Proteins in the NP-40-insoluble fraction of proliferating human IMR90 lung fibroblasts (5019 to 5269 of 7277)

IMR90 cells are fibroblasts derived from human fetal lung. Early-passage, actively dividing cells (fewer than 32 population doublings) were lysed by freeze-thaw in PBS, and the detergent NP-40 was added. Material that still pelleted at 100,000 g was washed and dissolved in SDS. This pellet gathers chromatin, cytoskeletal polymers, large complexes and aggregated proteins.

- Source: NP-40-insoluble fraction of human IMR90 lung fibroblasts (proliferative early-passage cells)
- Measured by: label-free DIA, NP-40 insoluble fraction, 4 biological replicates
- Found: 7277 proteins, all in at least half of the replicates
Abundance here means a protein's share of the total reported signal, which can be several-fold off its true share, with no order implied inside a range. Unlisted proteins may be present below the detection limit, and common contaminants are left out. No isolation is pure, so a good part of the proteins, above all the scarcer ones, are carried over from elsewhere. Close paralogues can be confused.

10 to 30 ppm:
- ACOX2; known location: peroxisome
- ADAM19; known location: membrane
- AGAP1; known location: cytoplasm
- AKAP17A; known location: nucleus
- AMDHD2
- AMOTL1; known location: cell junction and tight junction
- AP4E1; known location: Golgi
- AP5B1
- APPBP2; known location: nucleus and cytoplasm
- ARHGEF28; known location: cytoplasm and cell membrane
- ARID1B; known location: nucleus
- ARID5B; known location: nucleus
- ARL15
- ARMH3; known location: Golgi and cytoplasm
- ASB3; known location: cytoplasm
- ASH2L; known location: nucleus
- ATXN3; known location: nucleus and lysosome
- AURKA; known location: cytoplasm and cytoskeleton
- B4GALT4; known location: Golgi and secreted
- BCAR3; known location: cytoplasm and cell junction
- BRD7; known location: nucleus and chromosome
- C2orf69; known location: mitochondrion
- C6orf136
- CAAP1
- CCDC88A; known location: cell membrane and cytoplasm
- CCND3; known location: nucleus and cytoplasm
- CDC7; known location: nucleus
- CDK16; known location: cytoplasm and cytoplasmic vesicle
- CEBPZOS; known location: mitochondrion
- CEP55; known location: cytoplasm and cytoskeleton
- CGGBP1; known location: nucleus
- CHAMP1; known location: nucleus and chromosome
- CHEK2; known location: nucleus and pml body
- CLCC1; known location: endoplasmic reticulum
- CLDND1; known location: cell junction and tight junction
- CLK3; known location: nucleus and cytoplasm
- CNDP2; known location: cytoplasm
- CNRIP1
- CORIN; known location: cell membrane and secreted
- CRK; known location: cytoplasm and cell membrane
- CSGALNACT2; known location: Golgi
- CYP27A1; known location: mitochondrion
- DAAM1; known location: cytoplasm and cytoskeleton
- DAXX; known location: cytoplasm and nucleus
- DCP1A; known location: cytoplasm and p-body
- DCP1B; known location: cytoplasm and nucleus
- DENND4C; known location: cytoplasmic vesicle membrane and cell membrane
- DHRS13; known location: secreted
- DHTKD1; known location: mitochondrion
- DHX32; known location: nucleus and mitochondrion
- DHX40
- DKK3; known location: secreted
- DLGAP4; known location: membrane
- DNAAF10; known location: dynein axonemal particle
- DNAJC1; known location: endoplasmic reticulum and nucleus
- DNAJC14; known location: endoplasmic reticulum
- DPH1; known location: nucleus and cytoplasm
- DTX3L; known location: cytoplasm and nucleus
- DVL3; known location: cytoplasm
- ECSIT; known location: cytoplasm and nucleus
- ENTPD4; known location: cytoplasmic vesicle and autophagosome membrane
- EP300; known location: cytoplasm and nucleus
- EPB41L1
- ERAP2; known location: endoplasmic reticulum
- ERCC6L; known location: chromosome and centromere
- EVI5L
- F8A1; known location: cytoplasm and nucleus
- FAM111B
- FAM114A2
- FAM193A
- FARS2; known location: mitochondrion
- FCHSD2; known location: cytoplasm and cell junction
- FHIP1B
- FRMD8; known location: cytoplasm and cytosol
- FUNDC2; known location: mitochondrion and nucleus
- GALNT10; known location: Golgi
- GALNT6; known location: Golgi
- GAS2L1
- GATA6; known location: nucleus
- GCDH; known location: mitochondrion
- GGA1; known location: Golgi and endosome membrane
- GGT7; known location: membrane
- GLUL; known location: cytoplasm and cytosol
- GNB1
- GOLGA5; known location: Golgi
- GOLM2; known location: membrane
- GTF2E2; known location: nucleus
- GTF2H1; known location: nucleus
- GZF1; known location: cytoplasm and nucleus
- HABP4; known location: nucleus and cytoplasm
- HACD1; known location: endoplasmic reticulum
- HGFAC; known location: secreted
- HIF1AN; known location: nucleus and cytoplasm
- HIGD1A; known location: mitochondrion
- HINT3; known location: cytoplasm and nucleus
- HMBS; known location: cytoplasm and cytosol
- HMGCR; known location: endoplasmic reticulum and peroxisome
- HPS5; known location: cytoplasm and cytosol
- IFFO1; known location: nucleus and nucleoplasm
- IFIT3; known location: cytoplasm and mitochondrion
- IFT140; known location: cytoplasm and cytoskeleton
- IL13RA1; known location: membrane
- IL4R; known location: cell membrane and secreted
- INPP5A; known location: cell membrane and cell projection
- IQCB1; known location: cytoplasm and cytoskeleton
- IRF2BP2; known location: cytoplasm and nucleus
- IRF9
- ISCA2; known location: mitochondrion
- JAK2; known location: endomembrane system and cytoplasm
- KANK1; known location: cytoplasm and cell cortex
- KCTD7; known location: cell membrane and cytoplasm
- KDM5C; known location: nucleus
- KGD4; known location: mitochondrion
- KIF22; known location: nucleus and cytoplasm
- KLHL22; known location: cytoplasm and cytosol
- KLHL36
- LIMK2; known location: cytoplasm and cytoskeleton
- LRBA; known location: cell membrane and endoplasmic reticulum
- MACO1; known location: nucleus and cell projection
- MADD; known location: cell membrane and cytoplasm
- MAN2A2; known location: Golgi
- MAP3K6
- MAP4K2; known location: cytoplasm and basolateral cell membrane
- MAPK8; known location: cytoplasm and nucleus
- MARS2; known location: mitochondrion
- MBIP; known location: nucleus and cytoplasm
- MED1; known location: nucleus
- MED6; known location: nucleus
- MEPCE; known location: nucleus
- METTL5; known location: nucleus and presynapse
- MEX3A; known location: cytoplasm and nucleus
- MICAL3; known location: cytoplasm and cell cortex
- MICU3; known location: mitochondrion
- MORF4L1; known location: nucleus
- MRPL42; known location: mitochondrion
- NAGPA; known location: Golgi
- NASP; known location: cytoplasm and nucleus
- NAV1; known location: cytoplasm and cytoskeleton
- NDUFA7; known location: mitochondrion
- NDUFAF1; known location: mitochondrion
- NEDD4; known location: cytoplasm and nucleus
- NF2; known location: cell projection and filopodium membrane
- NFATC2IP; known location: nucleus and cytoplasm
- NIPBL; known location: nucleus and chromosome
- NIPSNAP2; known location: mitochondrion
- NPHP3; known location: cell projection and cilium
- NR2C2; known location: nucleus
- NRK
- NT5C2; known location: cytoplasm and cytosol
- OSBPL9; known location: late endosome membrane and Golgi
- OSR1; known location: nucleus
- PAFAH2; known location: cytoplasm and membrane
- PARD6G; known location: cytoplasm and cell membrane
- PAXBP1; known location: nucleus
- PCDHGA12; known location: cell membrane
- PGAM1
- PGS1; known location: mitochondrion
- PHF14; known location: nucleus and chromosome
- PHF8; known location: nucleus and nucleolus
- PIGQ; known location: membrane
- PIK3R1
- PKMYT1; known location: endoplasmic reticulum and Golgi
- PLCB3; known location: cytoplasm and membrane
- PLCXD1; known location: cytoplasm
- PLEKHG4
- PNPT1; known location: cytoplasm and mitochondrion
- POGK; known location: nucleus
- POGLUT2; known location: endoplasmic reticulum
- POM121C; known location: nucleus and nuclear pore complex
- PPFIA1; known location: cytoplasm and cell cortex
- PPP1R37
- PPP5C; known location: nucleus and cytoplasm
- PRDM8; known location: nucleus
- PRKAB1
- PRKAG2
- PRR11; known location: cytoplasm and nucleus
- PTAR1
- PTOV1; known location: cytoplasm and nucleus
- PTPMT1; known location: mitochondrion
- PTPN13; known location: cytoplasm and cytoskeleton
- PUSL1
- RAB29; known location: cell membrane and cytoplasm
- RBBP9
- RBL1; known location: nucleus
- REEP4; known location: endoplasmic reticulum
- RIOK2; known location: cytoplasm
- RMND5A; known location: nucleus and nucleoplasm
- RNF11; known location: early endosome and recycling endosome
- RNPEP; known location: secreted
- RPP14; known location: nucleus and nucleolus
- RRAGC; known location: cytoplasm and nucleus
- RTTN; known location: cytoplasm and cytoskeleton
- RYK; known location: membrane and nucleus
- SCAF1; known location: nucleus
- SDC2; known location: membrane
- SECISBP2; known location: nucleus and mitochondrion
- SEPTIN10; known location: cytoplasm and cytoskeleton
- SERPINB2; known location: cytoplasm and secreted
- SESN2; known location: cytoplasm
- SETD1A; known location: nucleus and chromosome
- SIN3B; known location: nucleus
- SIRT5; known location: mitochondrion and cytoplasm
- SLC4A4; known location: basolateral cell membrane and cell membrane
- SNUPN; known location: nucleus and cytoplasm
- SPATA2; known location: cytoplasm and nucleus
- SRCAP; known location: nucleus
- SREBF2; known location: endoplasmic reticulum and Golgi
- SSH1; known location: cytoplasm and cytoskeleton
- STK24; known location: cytoplasm and nucleus
- STXBP4; known location: cytoplasm
- SUPT3H; known location: nucleus
- SYAP1; known location: cytoplasm and perinuclear region
- TAB2; known location: membrane and endosome membrane
- TAF6; known location: nucleus
- TANC2
- TARBP1
- TATDN1; known location: nucleus
- TBC1D22A
- TBC1D7; known location: lysosome and cytoplasmic vesicle
- TBC1D8B; known location: cytoplasm and cytosol
- TBCK; known location: cytoplasm and cytoskeleton
- TCF12; known location: nucleus
- TCOF1; known location: nucleus and nucleolus
- TGS1; known location: cytoplasm and nucleus
- THOP1; known location: cytoplasm
- TIMM17A; known location: mitochondrion
- TMEM131L; known location: cell membrane and cytoplasm
- TMF1; known location: cytoplasm and nucleus
- TNK2; known location: cell membrane and nucleus
- TRAF5; known location: cytoplasm and cytosol
- TRIM46; known location: cell projection and axon
- TRMT61A; known location: nucleus
- TTC7A; known location: cytoplasm and cell membrane
- TTC7B; known location: cytoplasm and cytosol
- TUBGCP6; known location: cytoplasm and cytoskeleton
- TXNDC12; known location: endoplasmic reticulum
- TXNDC15; known location: cell projection and cilium membrane
- TYW3
- UAP1; known location: cytoplasm and cytosol
- UBQLN2; known location: cytoplasm and nucleus
- UBR3; known location: membrane
- UBR5; known location: nucleus and cytoplasm
- USP19; known location: endoplasmic reticulum
- VMA22
- VPS37A; known location: late endosome membrane and nucleus
- WDFY3; known location: nucleus and cytoplasm
- WDR59; known location: lysosome
- ZEB2; known location: nucleus and chromosome
- ZFC3H1; known location: nucleus
- ZFHX4; known location: nucleus
- ZNF280C; known location: nucleus